ube2z (Ubiquitin-conjugating enzyme E2 Z), Danio rerio

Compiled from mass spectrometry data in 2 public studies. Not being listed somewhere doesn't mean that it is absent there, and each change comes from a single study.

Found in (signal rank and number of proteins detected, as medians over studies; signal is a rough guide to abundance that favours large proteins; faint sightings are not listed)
• embryo	rank 2600 of 7700 (1 study)
• PAC2 cells	rank 4400 of 6400 (1 study)

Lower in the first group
• zebrafish PAC2 embryonic cell line cultured cells; day 14 (stationary phase) vs day 8 (exponential phase): 2.1-fold (n=4)
• zebrafish PAC2 embryonic cell line cultured cells; day 28 (late stationary phase) vs day 4 (early exponential phase): 1.7-fold (n=3)
• zebrafish PAC2 embryonic cell line cultured cells; day 18 (early stationary phase) vs day 7 (mid-exponential phase): 1.8-fold (n=3)